Title: ATP1, ATP synthase subunit alpha, mitochondrial in Saccharomyces cerevisiae [P07251]

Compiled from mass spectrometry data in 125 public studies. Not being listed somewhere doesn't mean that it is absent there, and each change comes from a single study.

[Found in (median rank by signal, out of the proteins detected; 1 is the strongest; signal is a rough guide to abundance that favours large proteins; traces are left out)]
- meiotic cells [no. 13 of 2600 (1 study)]
- colonies [no. 23 of 2500 (1 study)]
- cultured cells [no. 120 of 2800 (97 studies, middle half 43 to 180)]
- yeast bread (Triticum aestivum with Saccharomyces cerevisiae) [no. 94 of 1400 (1 study)]

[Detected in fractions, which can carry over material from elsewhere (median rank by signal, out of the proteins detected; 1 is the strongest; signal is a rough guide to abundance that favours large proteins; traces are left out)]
- cultured cells, mitochondria [no. 5 of 2600 (7 studies, 2 to 7)]
- cultured cells, 3,000 g pellet [no. 34 of 3900 (1 study)]
- cultured cells, nucleus [no. 40 of 3400 (2 studies, 35 to 44)]
- cultured cells, 1,000 g pellet [no. 46 of 3900 (1 study)]
- cultured cells, insoluble fraction [no. 83 of 3000 (2 studies, 73 to 93)]
- cultured cells, vacuoles [no. 84 of 1600 (4 studies, 50 to 92)]
- cultured cells, 6,000 g pellet [no. 150 of 4000 (1 study)]
- cultured cells, vacuolar membrane [no. 130 of 2600 (1 study)]
- cultured cells, ribosomes [no. 140 of 1900 (1 study)]
- cultured cells, soluble fraction [no. 150 of 2200 (4 studies, 120 to 180)]
- cultured cells, crude membranes [no. 210 of 3500 (1 study)]
- cultured cells, pellet fraction (high molecular weight complexes) [no. 120 of 830 (1 study)]
- cultured cells, polysome fraction F3 [no. 190 of 840 (1 study)]
- cultured cells, size-exclusion fraction 5 (high molecular weight) [no. 170 of 610 (1 study)]
- cultured cells, monosome fraction F1 [no. 220 of 1000 (1 study)]
- cultured cells, polysome fraction F2 (disomes) [no. 220 of 920 (1 study)]
- cultured cells, polysome fraction F4 [no. 210 of 810 (1 study)]
- cultured cells, heavy polysome fraction F5 [no. 200 of 680 (1 study)]
- cultured cells, chromatin [no. 510 of 4300 (2 studies, 480 to 540)]

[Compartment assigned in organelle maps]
- mitochondrion [yeast cells]

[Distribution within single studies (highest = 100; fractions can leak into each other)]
- fractions of cultured cells: ER membranes, Rtn1 immunoisolation 100, whole 98, crude membranes 79, carbonate-washed membranes 19
- fractions of cultured cells: 1,000 g pellet 100, 3,000 g pellet 98, 6,000 g pellet 29, 12,000 g pellet 1, down to 24,000 g pellet 1

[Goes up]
- Saccharomyces cerevisiae cells | 42 °C for 60 min vs 25 °C, wild type | 1.6× (n=3)
- Saccharomyces cerevisiae cells | ethanol vs glucose as carbon source, wild type | 6.8× (n=4)
- whole cells of Saccharomyces cerevisiae strain BY4741 | oleate vs glucose as carbon source | 1.8× (n=4)

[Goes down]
- BY4741 yeast cells | NatA knockout vs wild type, both grown on glycerol | 1.6× (n=3)
- sucrose gradient fractions of formaldehyde-crosslinked cytoplasmic extracts from Saccharomyces cerevisiae BY4741 cells | 0.45 mM H2O2 (15 min) vs untreated, monosome fraction | 2.3× (n=4)
- sucrose gradient fractions of formaldehyde-crosslinked cytoplasmic extracts from Saccharomyces cerevisiae BY4741 cells | 10 mM 3-AT (15 min) vs untreated, monosome fraction | 2.7× (n=4)
- Saccharomyces cerevisiae cells | 2 h recovery vs YPE growth, wild type | 1.8× (n=3)

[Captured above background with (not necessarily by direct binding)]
- anti-FLAG pull-downs from Saccharomyces cerevisiae cells | Cdc48-FLAG pull-down vs untagged control, at 48 h of growth | 2× (n=4)
- Protein A affinity purifications from Saccharomyces cerevisiae mitochondria | Mic60-PA pull-down vs untagged wild-type control | 2.3× (n=4)
- streptavidin pull-downs of biotinylated proteins from isolated mitochondria of Saccharomyces cerevisiae | intermembrane space APEX vs no APEX, wild type | 2.2× (n=4)
- anti-HA immunoprecipitates from isolated mitochondria of Saccharomyces cerevisiae | Aim11-HA pull-down vs empty vector | 9.3× (n=2)

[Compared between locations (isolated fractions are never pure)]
- Saccharomyces cerevisiae cells expressing Elo3 bait grown in SCD complete medium | Elo3-isolated ER membranes vs whole cell lysate | 2.9× lower (n=3)
- Saccharomyces cerevisiae cells expressing Rtn1 bait grown in SCD complete medium | Rtn1-isolated ER membranes vs whole cell lysate | 2.8× lower (n=3)

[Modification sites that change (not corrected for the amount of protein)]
- S178 phosphorylation (P07251): Saccharomyces cerevisiae cells grown in SD medium | 8 days of starvation vs exponential growth, both untreated | quantified only in day 8 untreated (n=3)
- S46 phosphorylation (P07251): Saccharomyces cerevisiae wild-type cells grown in synthetic dextrose complete medium | nitrogen starvation vs exponential growth, wild type | 1.7× lower (n=6)
- S47 phosphorylation (P07251): Saccharomyces cerevisiae wild-type cells grown in synthetic dextrose complete medium | nitrogen starvation vs exponential growth, wild type | 2× lower (n=6)